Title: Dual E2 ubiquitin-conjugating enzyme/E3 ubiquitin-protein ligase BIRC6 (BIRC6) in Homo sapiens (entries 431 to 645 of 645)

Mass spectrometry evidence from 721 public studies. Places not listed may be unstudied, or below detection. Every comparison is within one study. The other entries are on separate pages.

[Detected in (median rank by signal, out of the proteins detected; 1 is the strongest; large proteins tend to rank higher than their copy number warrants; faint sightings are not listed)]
* skin organoid epidermis — no. 4200 of 7100 (1 study)
* medulloblastoma tumor — no. 4600 of 8300 (1 study)
* differentiated neural progenitor cells — no. 3900 of 5900 (1 study)
* colorectal tumor — no. 5000 of 10000 (1 study)
* HUVEC-CS cells — no. 3900 of 5900 (1 study)
* EA.hy926 cells — no. 4500 of 7900 (2 studies, 4000 to 4900)
* iPSC-derived endothelial cells — no. 4100 of 6700 (1 study)
* iPSC-derived midbrain progenitor cells — no. 4100 of 6700 (1 study)
* KM12 cells — no. 4100 of 6700 (1 study)
* iPSC-derived dopaminergic neurons — no. 4800 of 8800 (1 study)
* OECM-1 cells — no. 4200 of 6700 (1 study)
* UT-7 cells — no. 3900 of 5900 (1 study)
* MelJuSo cells — no. 4200 of 6700 (1 study)
* midbrain organoids — no. 4100 of 6300 (1 study)
* colon cancer cells — no. 4200 of 6100 (1 study)
* myocardium — no. 4200 of 6000 (1 study)
* hippocampal graft (Homo sapiens with Mus musculus) — no. 4800 of 7600 (1 study)
* MFM223 and MDA-MB-231 cells — no. 4500 of 6900 (1 study)
* jejunal enteroids — no. 4500 of 6700 (1 study)
* brain — no. 4400 of 6300 (1 study)
* liver metastasis — no. 4700 of 7000 (1 study)
* microglia — no. 4700 of 7200 (1 study)
* OV231 cells — no. 4800 of 7200 (1 study)
* iPSC-derived astrocytes — no. 4700 of 6900 (3 studies, 2800 to 4700)
* IMR-90 cells — no. 5100 of 7500 (1 study)

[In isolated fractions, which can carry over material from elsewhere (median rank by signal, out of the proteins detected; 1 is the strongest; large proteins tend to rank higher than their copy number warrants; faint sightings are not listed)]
* fibroblasts, cytosol — no. 420 of 6100 (1 study)
* fibroblasts, cytosol (Homo sapiens with Murine respirovirus) — no. 430 of 5900 (1 study)
* MDA-MB-231 cells, sheddome supernatant — no. 300 of 2100 (1 study)
* HEK293T cells, SEC61b-positive ER membrane vesicles — no. 340 of 1700 (1 study)
* virions (Zaire ebolavirus with Homo sapiens) — no. 560 of 3300 (1 study)
* MCF-7 cells, extracellular vesicles — no. 450 of 2000 (1 study)
* K562 cells, NP-40-soluble fraction — no. 750 of 5400 (1 study)
* plasma cells, cell surface — no. 620 of 3500 (1 study)
* brain white matter, myelin — no. 920 of 4600 (1 study)
* HEK293 cells, cytosol — no. 950 of 3500 (1 study)
* fibroblasts, organelles (Homo sapiens with Murine respirovirus) — no. 1300 of 6700 (1 study)
* metastatic melanoma tissue, extracellular vesicles — no. 1300 of 6000 (1 study)
* fibroblasts, organelles — no. 1400 of 6700 (1 study)
* HEK293 cells, soluble fraction — no. 1200 of 4200 (1 study)
* Huh7 cells, cytoplasm — no. 1600 of 5700 (1 study)
* HEK293T cells, microsomes — no. 1700 of 6400 (1 study)

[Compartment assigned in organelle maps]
* cytosol — NCI-H1568 cells, NCI-H1975 cells, NCI-H2009 cells, NCI-H727 cells, HEK293 cells
* cytosol, including cytoskeleton — HCC827 cells, MCF7 cells, NCI-H322 cells

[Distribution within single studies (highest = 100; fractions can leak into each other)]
* pleura cancer cell lines 100, haematopoietic and lymphoid cancer cell lines 76, kidney cancer cell lines 72, skin cancer cell lines 70, down to autonomic ganglia cancer cell lines 41
* PC-3 cells 100, RERF-LC-KJ cells 9, ABC-1 cells 5
* SK-BR-3 cells 100, MCF7 cells 82, LCC2 cells 74, HCC1954 cells 70, down to BT-549 cells 56
* liver sinusoidal endothelial cells 100, hepatic stellate cells 46, Kupffer cells 28, hepatocytes 9
* OCI-AML3 cells 100, SKM-1 cells 86, HEL92.1.7 cells 85, U-937 cells 83, down to UT-7 cells 16
* COR-L24 cells 100, TT cells 66, KYSE-270 cells 42, SU.86.86 cells 34
* CAL-33 cells 100, HEK293T cells 97, SK-N-AS cells 74, Jurkat cells 37
* HuH-6 cells 100, SNU-182 cells 72, PLC/PRF/5 cells 70, PH5CH hepatocytes 53, down to Hep3B cells 35
* NCI-H2030 cells 100, MCF7 cells 92, SK-MEL-147 cells 82, LPS141 cells 78, down to Jurkat cells 42
* AsPC-1 cells 100, MIA PaCa-2 cells 96, HPAC cells 82, Panc 10.05 cells 74, down to SW1990 cells 56
* Huh-6 cells 100, SNU-182 cells 72, PLC/PRF/5 cells 70, PH5CH cells 53, down to Hep3B cells 35
* fractions of neural stem cells: cytosol 100, whole 74, nucleus 22
* fractions of HEK293T cells: SEC61b-positive ER membrane vesicles 100, microsomes 59, whole 39

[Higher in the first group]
* human A549 lung carcinoma cells; PRDX6 knockdown vs control siRNA: 2.4-fold (n=3)
* primary B cells isolated from human peripheral blood and cultured; EBV infection (4 days) vs uninfected: 1.3-fold (n=3)
* primary B cells isolated from human peripheral blood and cultured; EBV infection (7 days) vs uninfected: 1.3-fold (n=3)
* primary B cells isolated from human peripheral blood and cultured; EBV infection (14 days) vs uninfected: 1.3-fold (n=3)
* human Calu-3 cells; SARS-CoV-2 infection (24 h) vs mock: 1.3-fold (n=3)
* liver tissue from patients with hepatocellular carcinoma; hepatocellular carcinoma tumor vs adjacent non-tumor tissue: 4.2-fold (n=124)
* human PC3 prostate cancer cells vs human RWPE-1 benign prostate epithelial cells; PC3 prostate cancer cells vs benign RWPE-1 cells, both in MEM: 2.6-fold (n=3)
* human RD embryonal rhabdomyosarcoma cells; STAU1 knockdown vs control: 2.4-fold (n=3)
* urine of adult people; CKD stage 5 vs CKD stage 1: 4.2-fold (n=9)

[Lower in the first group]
* human A375 melanoma cells; riboflavin-deficient vs 1 µM riboflavin medium, 144 h: 1.5-fold (n=5)
* BRAF-inhibitor-resistant human A375R melanoma cells selected with PLX4032 vs human A375 melanoma cells; BRAF-inhibitor-resistant A375R vs parental A375, both DMSO-treated: 1.5-fold (n=4)
* brain organoids derived from human induced pluripotent stem cells; prototypic OROV BeAn infection vs mock: 1.6-fold (n=3)
* human cerebral organoids derived from stem cells; day 70 vs day 0 of differentiation: 1.5-fold (n=4)
* colorectal cancer patient-derived organoid cells expanded in culture; interferon gamma (600 ng/ml, 48 h) vs DMSO vehicle control: 1.4-fold (n=3)
* 10-week cortical organoids differentiated from human induced pluripotent stem cells vs human induced pluripotent stem cells (UCLiOO017-A-1 line); cortical organoids (IDMA medium) vs undifferentiated iPSCs: 11-fold (n=3)
* 10-week cortical organoids differentiated from human induced pluripotent stem cells vs human induced pluripotent stem cells (UCLiOO017-A-1 line); cortical organoids (BrainPhys medium) vs undifferentiated iPSCs: 21-fold (n=3)
* human cultured cell line; 17-AAG vs DMSO, in CHIP knockout cells: 2-fold (n=3)
* embryoid bodies differentiated from human hi12 iPSCs vs human hi12 induced pluripotent stem cells; embryoid bodies vs iPSCs: 1.3-fold (n=3)
* human HAP1 cells; IFNα2a vs untreated, in USP18 knockout: quantified only in KO (n=3)
* human HAP1 cells; NAA35 knockout vs wild type: 2.9-fold (n=4)
* human HCT116 colon cancer cells; 40 µM berberine vs DMSO control: 2.1-fold (n=3, technical repeats)
* human HCT116 cells; indisulam (24 h) vs DMSO: 1.7-fold (n=6)
* human HEK293 wild-type cells; hypoxia (1% O2, 1 week) vs normoxia (21% O2): 3.8-fold (n=3)
* immature hepatocytes (day 16 of differentiation) derived from human embryonic stem cells; HNF4A DNA-binding domain deletion vs wild type, at day 16: 1.9-fold (n=4)
* human HMC3 microglial cells; narciclasine (24 h) vs DMSO: 1.7-fold (n=3)
* human hTERT RPE-1 retinal pigment epithelial cells; ionizing radiation-induced senescence vs proliferating cells: 1.6-fold (n=4)
* proliferative early-passage human IMR90 lung fibroblasts; DMAG-17 (3 days) vs untreated: 2.4-fold (n=3)
* induced hepatocytes differentiated from human iPSCs in culture vs human induced pluripotent stem cells; induced hepatocytes vs iPSCs, both control: 1.5-fold (n=5)
* H9 human embryonic stem cells differentiating into induced neurons by NGN2 induction; day 1 vs day 0 of neuronal differentiation: 1.3-fold (n=2)
* H9 human embryonic stem cells differentiating into induced neurons by NGN2 induction; day 2 vs day 0 of neuronal differentiation: 1.6-fold (n=2)
* H9 human embryonic stem cells differentiating into induced neurons by NGN2 induction; day 4 vs day 0 of neuronal differentiation: 1.9-fold (n=2)
* H9 human embryonic stem cells differentiating into induced neurons by NGN2 induction; day 6 vs day 0 of neuronal differentiation: 2.1-fold (n=2); this study has 3 more such comparisons
* human iPSC-derived NGN2-induced glial-free excitatory neurons (igNeurons) differentiated from iPSCs; 9 days of differentiation vs undifferentiated iPSCs: 1.5-fold (n=3)
* human iPSC-derived NGN2-induced glial-free excitatory neurons (igNeurons) differentiated from iPSCs; day 40 neurons vs undifferentiated iPSCs: 2-fold (n=3)
* human iPSC-derived cells carrying doxycycline-inducible NGN2, cultured feeder-free; day 7 of neuronal induction vs undifferentiated iPSCs: 2.3-fold (n=3)
* human iPSC-derived cells carrying doxycycline-inducible NGN2, cultured feeder-free; day 14 of neuronal induction vs undifferentiated iPSCs: 2.4-fold (n=3)
* human KOLF2.1J iPSCs differentiated into neurons in culture; day 7 of neuronal differentiation vs undifferentiated iPSCs: 1.7-fold (n=5)
* human KOLF2.1J iPSCs differentiated into neurons in culture; day 10 of neuronal differentiation vs undifferentiated iPSCs: 1.5-fold (n=5)
* human KOLF2.1J iPSCs differentiated into neurons in culture; day 14 of neuronal differentiation vs undifferentiated iPSCs: 1.7-fold (n=5)
* human KOLF2.1J iPSCs differentiated into neurons in culture; day 21 of neuronal differentiation vs undifferentiated iPSCs: 1.9-fold (n=5)
* human KOLF2.1J iPSCs differentiated into neurons in culture; day 28 of neuronal differentiation vs undifferentiated iPSCs: 1.8-fold (n=5)
* human Ff-I01 iPSCs differentiated into hepatocyte-like cells in 2D culture; day 4 of differentiation vs day 0 iPSCs: 1.5-fold (n=2)
* human Ff-I01 iPSCs differentiated into hepatocyte-like cells in 2D culture; day 7 of differentiation vs day 0 iPSCs: 2.9-fold (n=3)
* human Ff-I01 iPSCs differentiated into hepatocyte-like cells in 2D culture; day 9 of differentiation vs day 0 iPSCs: 2.2-fold (n=3)
* human Ff-I01 iPSCs differentiated into hepatocyte-like cells in 2D culture; day 11 of differentiation vs day 0 iPSCs: 1.7-fold (n=3); this study has 3 more such comparisons
* human K029A melanoma cells; chronic BRAF-inhibitor resistant vs parental, both DMSO-treated: 1.4-fold (n=3)
* human K562 cells with SNORD127 gene inactivated; PMA vs untreated, in SNORD127-inactivated cells: 1.6-fold (n=3)
* human K562 cells with SNORD91A gene inactivated; PMA vs untreated, in SNORD91A-inactivated cells: 1.7-fold (n=4)
* extracellular vesicles secreted by human MOLM-14 acute myeloid leukemia cells; 100 nM crenolanib vs DMSO control: 1.4-fold (n=3)
* human PaTu-8902 pancreatic cancer cells; 5 uM brequinar (24 h) vs DMSO: 1.4-fold (n=3)
* human PaTu-8902 pancreatic cancer cells; 500 nM brequinar (7 days) vs DMSO: 1.7-fold (n=3)
* human PaTu-8902 pancreatic cancer cells; 5 uM brequinar (7 days) vs DMSO: 1.6-fold (n=3)
* human PaTu-8988T pancreatic cancer cells; 5 uM brequinar (24 h) vs DMSO: 1.5-fold (n=3)
* human SH-SY5Y neuroblastoma cells; differentiated vs undifferentiated, wild type: 1.6-fold (n=3)
* human U251 glioblastoma cells under continuous temozolomide treatment; temozolomide for 6 days vs untreated: 1.7-fold (n=5)

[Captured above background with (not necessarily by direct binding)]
* anti-GFP pull-downs from human 293 cells; GFP-USP11(C318S) pull-down vs GFP alone: quantified only in USP11 C318S (n=3)
* anti-FLAG pull-downs from human 293FT cells; FLAG-SPSB1 pull-down vs empty vector pull-down: quantified only in SPSB1 bait (n=4)
* human cells expressing BirA-FLAG fusion proteins, biotin-labelled proteins; EIF4A2-BirA-FLAG BioID vs EGFP-BirA-FLAG BioID: 18-fold (n=2)
* streptavidin pull-downs of BioID-labelled proteins from human Flp-In T-REx 293 cells; PIH1D1 BioID vs EGFP BioID, with FBS: 5.1-fold (n=3)
* streptavidin pull-downs of BioID-labelled proteins from human Flp-In T-REx 293 cells; PIH1D1 BioID vs EGFP BioID, starvation: 4.1-fold (n=3)
* streptavidin pull-downs of BioID-labelled proteins from human Flp-In T-REx 293 cells; UXT BioID vs EGFP BioID, with FBS: 82-fold (n=3)
* streptavidin pull-downs of BioID-labelled proteins from human Flp-In T-REx 293 cells; UXT BioID vs EGFP BioID, starvation: 41-fold (n=3)
* BioID proximity-labeling pull-downs from human Flp-In T-REx 293 cells; BirA-ADAR1 p110 vs BirA-GFP, both poly(I:C) treated: quantified only in p110 poly(I:C) (n=3)
* immunoprecipitates from DSP-crosslinked human HCT116 cells; anti-Protrudin immunoprecipitation vs no-antibody control: quantified only in Protrudin IP (n=3)
* anti-FLAG pull-downs from human Flp-In T-REx HEK293 cells inducibly expressing V5-FLAG-tagged GCase or empty vector; wild-type GCase pull-down vs empty vector control: 6.7-fold (n=2)
* anti-FLAG pull-downs from human Flp-In T-REx HEK293 cells inducibly expressing V5-FLAG-tagged GCase or empty vector; E326K GCase pull-down vs empty vector control: 6.3-fold (n=2)
* anti-FLAG pull-downs from human Flp-In T-REx HEK293 cells inducibly expressing V5-FLAG-tagged GCase or empty vector; L444P GCase pull-down vs empty vector control: 5.2-fold (n=2)
* streptavidin pull-downs of biotinylated proteins from human HEK293 cells expressing split-TurboID constructs; RAB5C-SAMM50 split-TurboID vs SAMM50 C-terminal half alone, steady state: quantified only in RAB5C-SAMM50 split (n=3)
* antibody-guided proximity-labeling pull-downs from human HEK293T cells; anti-SSBP1 antibody vs control IgG: quantified only in SSBP1 antibody (n=3)
* antibody-guided proximity-labeling pull-downs from human HEK293T cells; anti-TOMM20 antibody vs control IgG: 6.2-fold (n=3)
* streptavidin pull-downs from human HEK293T cells transiently expressing BirA* fusion proteins; BirA*-LSD1 pull-down vs BirA*-NLS: 5-fold (n=3)
* streptavidin pull-downs from human HEK293T cells transiently expressing BirA* fusion proteins; HDAC1-BirA* pull-down vs BirA*-NLS: 4.4-fold (n=3)
* streptavidin pull-downs from human HEK293T cells transiently expressing BirA* fusion proteins; BirA*-CoREST1 pull-down vs BirA*-NLS: 3.4-fold (n=3)
* streptavidin pull-downs from human HEK293T cells transiently expressing BirA* fusion proteins; BirA*-PHF21A pull-down vs BirA*-NLS: 5.2-fold (n=3)
* Strep-Tactin pull-downs from human HEK293T cell lysate; ubiquitin pull-down vs empty beads: 32-fold (n=3)
* Strep-Tactin pull-downs from human HEK293T whole cell extract; Strep-tagged ubiquitin pull-down vs empty beads: 16-fold (n=3)
* anti-GFP pull-downs from human HEK293T cells transiently expressing GFP-fusion proteins; GFP-TRIB3 pull-down vs GFP alone: 13-fold (n=3)
* anti-GFP pull-downs from human HEK293T cells transiently expressing GFP-fusion proteins; GFP-TRIB3 C-terminal deletion pull-down vs GFP alone: 18-fold (n=3)
* human 293T cells expressing APEX2 alone or APEX2-tagged ER exit site components; APEX2-SEC12 vs APEX2 alone, in parental cells: quantified only in PAR SEC12 (n=4)
* human 293T cells expressing APEX2 alone or APEX2-tagged ER exit site components; APEX2-SEC13 vs APEX2 alone, in parental cells: quantified only in PAR SEC13 (n=4)
* human 293T cells expressing APEX2 alone or APEX2-tagged ER exit site components; APEX2-SEC23B vs APEX2 alone, in parental cells: quantified only in PAR SEC23B (n=4)
* human 293T cells expressing APEX2 alone or APEX2-tagged ER exit site components; APEX2-SEC24A vs APEX2 alone, in parental cells: quantified only in PAR SEC24A (n=4); this study has 7 more such comparisons
* anti-GFP BiCAP pull-downs from human HEK293T cells co-expressing V1 and V2 constructs; FAM134B BiCAP pull-down vs control vector pull-down: 2.2-fold (n=3)
* anti-GFP BiCAP pull-downs from human HEK293T cells co-expressing V1 and V2 constructs; FAM134B BiCAP pull-down vs control vector pull-down, both with Torin 1: 2.8-fold (n=3)
* streptavidin pull-downs from human HEK293T (Flp-In T-REx 293) cells with tetracycline-induced expression of the biotin ligase BirA*, grown with biotin; PSMC2-BirA* pull-down vs BirA* alone: 4.5-fold (n=4)
* BioID streptavidin pull-downs from human HEK293T cells; TRMT112-BirA* pull-down vs BirA* alone: 3.6-fold (n=5)
* BioID streptavidin pull-downs from human HEK293T cells; TRMT112-BirA* pull-down vs eGFP-BirA*: 4.3-fold (n=5)
* anti-FLAG pull-downs from human HEK293T cells co-expressing FICD and PLD3; FICD-FLAG pull-down vs untagged FICD control: 4.9-fold (n=3)
* anti-HA pull-downs from human HepG2-NTCP cells transfected with empty vector or HA-tagged hepatitis B virus core protein; HBc-HA pull-down vs empty vector control pull-down: quantified only in HBc-HA (n=3)
* anti-AAK1 immunoprecipitates from human hTERT RPE1 cells; anti-AAK1 IP from wild-type vs AAK1 knockout cells: 13-fold (n=4)
* RNA-binding protein pull-downs from human Jurkat T cells co-incubated with EVs from RBE cells; EV RNA-tagged pull-down vs control, 3 h co-incubation: 25-fold (n=3)
* RNA-binding protein pull-downs from human Jurkat T cells co-incubated with EVs from RBE cells; EV RNA-tagged pull-down vs control, 5 h co-incubation: 59-fold (n=3)
* streptavidin pull-downs of biotinylated proteins from human RKO cells expressing TurboID-TRIM52 vs streptavidin pull-downs of biotinylated proteins from human RKO cells expressing TurboID-EGFP; TurboID-TRIM52 pull-down vs TurboID-EGFP pull-down, both untreated: 5-fold (n=3)
* BioID proximity-labelled proteins from human T-REx HEK293 cells; NS2B BioID vs negative control: 8.6-fold (n=4)

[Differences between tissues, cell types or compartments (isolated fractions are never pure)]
* Homo sapiens A549 cells; late vs early endosomes, infected without amphotericin B: 1.9-fold higher (n=3)
* Homo sapiens CD4+ T cells; nucleus vs cytosol, resting cells: 3-fold lower (n=3)
* Homo sapiens CD4+ T cells; membrane/organelle fraction vs cytosol, resting cells: 2.8-fold lower (n=3)
* Homo sapiens HEK293F cells; nuclear fraction vs cytoplasmic fraction: 2.5-fold lower (n=4)
* human HEK293T cells expressing cleavable epitope-tagged SEC61b; microsomes vs cell lysate: 1.4-fold higher (n=3)
* Homo sapiens; hepatic stellate cells vs hepatocytes: 4.6-fold higher (n=3)
* extracellular vesicles from conditioned medium of human Jurkat cells; 100,000 g pellet vs 10,000 g pellet: 2.3-fold lower (n=3)
* Homo sapiens; KURAMOCHI vs OVSAHO cells: 2.2-fold higher (n=6)
* Homo sapiens; liver sinusoidal endothelial cells vs hepatocytes: 9.3-fold higher (n=3)
* extracellular vesicles from human MDA-MB-231 breast cancer cells; MoVes vs small EVs: 1.5-fold lower (n=3)
* human neural stem cells; nucleus vs whole cell input: 3.3-fold lower (n=4)
* human neural stem cells; nucleus vs cytosol: 4.4-fold lower (n=4)

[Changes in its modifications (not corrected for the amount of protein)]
* K1216 acetylation (Q9NR09): human HAP1 cells; HDAC3 knockout with catalytically inactive HDAC3 vs wild type: 1.4-fold higher (n=3)
* K1643 ubiquitination (GlyGly-Lys) (Q9NR09): human A549-ACE2 cells; SARS-CoV-2 infection (24 h) vs mock: 2.8-fold higher (n=4)
* K2270 ubiquitylation (GlyGly on lysine) (Q9NR09): left atrial appendage tissue of patients undergoing cardiac valve surgery; atrial fibrillation vs sinus rhythm: 1.5-fold lower (n=3)
* K2270 ubiquitination (diGly remnant on lysine) (Q9NR09): human SH-SY5Y cells; CCNF knockout vs wild type: 1.8-fold lower (n=4)
* K4757 acetylation (Q9NR09): human HAP1 cells; MS-275 (3 µM, 24 h) vs untreated: 1.7-fold higher (n=3)
* S105 phosphorylation (Q9NR09): human RPE-1 retinal pigment epithelial cells; DYRK1A(WT)-SFB overexpression vs parental: 1.8-fold higher (n=4)
* S105 phosphorylation (Q9NR09): human RPE-1 retinal pigment epithelial cells; kinase-dead DYRK1A(K188R)-SFB vs wild-type DYRK1A-SFB overexpression: 1.9-fold lower (n=4)
* S1261 phosphorylation (Q9NR09): human retinal pigment epithelial cells; okadaic acid vs untreated: 19-fold higher (n=3)
* S2221 phosphorylation (Q9NR09): human MIA PaCa-2 pancreatic cancer cells; MRTX1257 (24 h) vs DMSO: 1.7-fold higher (n=4)
* S2222 phosphorylation (Q9NR09): human retinal pigment epithelial cells; okadaic acid vs untreated: 2.3-fold higher (n=3)
* S2222 phosphorylation (Q9NR09): human pluripotent stem cells differentiating into cerebral organoids; 4 days vs 0 min of differentiation: 1.4-fold lower (n=4)
* S2313 phosphorylation (Q9NR09): human cardiac myocytes (HCM) in culture; 10% serum (10 min) vs untreated: 7.3-fold lower (n=4)
* S2953 phosphorylation (Q9NR09): human retinal pigment epithelial cells; okadaic acid vs untreated: 2.2-fold higher (n=3)
* S3578 phosphorylation (Q9NR09): human retinal pigment epithelial cells; okadaic acid vs untreated: 2-fold higher (n=3)
* S3591 phosphorylation (Q9NR09): human retinal pigment epithelial cells; USP7 inhibitor (4 h) vs untreated: 1.5-fold lower (n=2)
* S3591 phosphorylation (Q9NR09): human retinal pigment epithelial cells; okadaic acid vs untreated: 2.7-fold higher (n=3)
* S3742 phosphorylation (Q9NR09): human DLD-1 cells; 10% serum (10 min) vs untreated: 32-fold higher (n=4)
* S3742 phosphorylation (Q9NR09): human HaCaT cells; 10% serum (10 min) vs untreated: 7.2-fold higher (n=4)
* S3744 phosphorylation (Q9NR09): human PANC-1 pancreatic carcinoma cells; vvDD-IL2 vaccinia virus infection vs mock: 1.5-fold higher (n=4)
* S3937 phosphorylation (Q9NR09): human BT-474 cells; 10% serum (10 min) vs untreated: 1.9-fold lower (n=4)
* S3937 phosphorylation (Q9NR09): human skin-derived mast cells cultured from skin; SCF (30 min) vs untreated: 1.6-fold lower (n=3)
* S3937 phosphorylation (Q9NR09): human skin-derived mast cells cultured from foreskin tissue; SCF (30 min) vs untreated: 1.6-fold lower (n=3)
* S3949 phosphorylation (Q9NR09): human BL-2 Burkitt lymphoma cells; 30 min anti-IgM stimulation vs unstimulated, both with DMSO solvent: 1.6-fold higher (n=2)
* S3951 phosphorylation (Q9NR09): human PANC-1 pancreatic carcinoma cells; vvDD-IL2 vaccinia virus infection vs mock: 2.5-fold higher (n=4)
* S4019 phosphorylation (Q9NR09): human PANC-1 pancreatic carcinoma cells; vvDD-IL2 vaccinia virus infection vs mock: 3.6-fold higher (n=4)
* S4023 phosphorylation (Q9NR09): human PANC-1 pancreatic carcinoma cells; vvDD-IL2 vaccinia virus infection vs mock: 3.4-fold higher (n=4)
* S4299 phosphorylation (Q9NR09): human PANC-1 pancreatic carcinoma cells; vvDD-IL2 vaccinia virus infection vs mock: 4.2-fold higher (n=4)
* S4302 phosphorylation (Q9NR09): human PANC-1 pancreatic carcinoma cells; vvDD-IL2 vaccinia virus infection vs mock: 2.8-fold higher (n=4)
* S449 phosphorylation (Q9NR09): human OVCAR5 ovarian cancer cells; cisplatin for 24 h vs untreated, V5-CT45 cells: quantified only in CT45 untreated (n=4)
* S480 phosphorylation (Q9NR09): differentiated human SGBS adipocytes at day 12; 2 µM rosiglitazone vs solvent control: 2.9-fold higher (n=4)
* S4848 phosphorylation (Q9NR09): human BL-2 Burkitt lymphoma cells; 30 min anti-IgM stimulation vs unstimulated, both with DMSO solvent: 1.8-fold higher (n=2)
* S4848 phosphorylation (Q9NR09): human PANC-1 pancreatic carcinoma cells; vvDD-IL2 vaccinia virus infection vs mock: 3-fold higher (n=4)
* S490 phosphorylation (Q9NR09): human OVCAR5 ovarian cancer cells; cisplatin for 24 h vs untreated, V5-CT45 cells: 2.5-fold lower (n=4)
* S490 phosphorylation (Q9NR09): human SW-480 colorectal adenocarcinoma cells; LB-100 (4 µM, 12 h) vs untreated: 1.9-fold higher (n=4)
* S490 phosphorylation (Q9NR09): CMAS knockout THP-1 macrophages stimulated with LPS; lipid-tethered Siglec-9 glycopolypeptide vs vehicle, both with LPS for 5 min: 2.4-fold higher (n=3)
* S581 phosphorylation (Q9NR09): human cardiac myocytes (HCM) in culture; 10% serum (10 min) vs untreated: 11-fold higher (n=4)
* S590 phosphorylation (Q9NR09): human OVCAR5 ovarian cancer cells; cisplatin for 24 h vs untreated, V5-CT45 cells: 2.5-fold lower (n=4)
* S590 phosphorylation (Q9NR09): human OVCAR-8 ovarian cancer cells; brigatinib (2.5 µM, 24 h) vs untreated: 1.6-fold lower (n=3)
* S590 phosphorylation (Q9NR09): human retinal pigment epithelial cells; okadaic acid vs untreated: 4.6-fold higher (n=3)
* S601 phosphorylation (Q9NR09): human retinal pigment epithelial cells; okadaic acid vs untreated: 1.6-fold higher (n=3)
* S607 phosphorylation (Q9NR09): human PANC-1 pancreatic carcinoma cells; vvDD-IL2 vaccinia virus infection vs mock: 1.3-fold higher (n=4)
* S647 phosphorylation (Q9NR09): human PANC-1 pancreatic carcinoma cells; vvDD-IL2 vaccinia virus infection vs mock: 3.6-fold higher (n=4)
* S654 phosphorylation (Q9NR09): human PANC-1 pancreatic carcinoma cells; vvDD-IL2 vaccinia virus infection vs mock: 3.2-fold higher (n=4)
* S758 phosphorylation (Q9NR09): human PANC-1 pancreatic carcinoma cells; vvDD-IL2 vaccinia virus infection vs mock: 1.5-fold higher (n=4)
* T3931 phosphorylation (Q9NR09): human DLD-1 cells; 10% serum (10 min) vs untreated: 3.9-fold lower (n=4)
* T3931 phosphorylation (Q9NR09): human PANC-1 pancreatic carcinoma cells; vvDD-IL2 vaccinia virus infection vs mock: 1.5-fold lower (n=4)
* T3931 phosphorylation (Q9NR09): human SW-480 colorectal adenocarcinoma cells; LB-100 (4 µM, 12 h) vs untreated: 1.6-fold higher (n=4)
* T4300 phosphorylation (Q9NR09): human PANC-1 pancreatic carcinoma cells; vvDD-IL2 vaccinia virus infection vs mock: 4.2-fold higher (n=4)
* T4475 phosphorylation (Q9NR09): human SU-DHL-4 cells; additional 10% serum (10 min) vs untreated: 40-fold lower (n=4)
* T453 phosphorylation (Q9NR09): human cardiac myocytes (HCM) in culture; 10% serum (10 min) vs untreated: 11-fold lower (n=4)
* T453 phosphorylation (Q9NR09): human ML-1 cells; 10% serum (10 min) vs untreated: 2.1-fold higher (n=4)
* T545 phosphorylation (Q9NR09): human PANC-1 pancreatic carcinoma cells; vvDD-IL2 vaccinia virus infection vs mock: 1.7-fold higher (n=4)
* Y4288 phosphotyrosine (Q9NR09): human TMD8 lymphoma cells expressing BTK; pirtobrutinib vs DMSO in BTK L528W cells: 3.5-fold lower (n=3)